aroA – 3-phosphoshikimate 1-carboxyvinyltransferase in Yersinia pestis

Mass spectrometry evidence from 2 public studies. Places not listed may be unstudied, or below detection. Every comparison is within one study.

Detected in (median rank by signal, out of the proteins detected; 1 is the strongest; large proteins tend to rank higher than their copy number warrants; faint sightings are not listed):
cultured cells | rank 860 of 1600 (1 study)

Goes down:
hdfR deletion vs wild type, grown at 21 °C — Yersinia pestis KIM10+ grown in LB broth at 21 °C to mid-exponential phase — 1.6x (n=5)
hdfR deletion vs wild type, grown at 37 °C — Yersinia pestis KIM10+ grown in LB broth at 37 °C to mid-exponential phase — 2.1x (n=5)